Os11g0588300 – Os11g0588300 protein in Oryza sativa

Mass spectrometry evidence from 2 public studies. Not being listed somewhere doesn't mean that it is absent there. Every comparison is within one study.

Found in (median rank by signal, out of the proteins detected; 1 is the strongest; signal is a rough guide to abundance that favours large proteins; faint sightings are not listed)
* seedling; no. 2400 of 4200 (1 study)
* seed; no. 3400 of 6000 (1 study)
* leaf; no. 4700 of 7800 (1 study)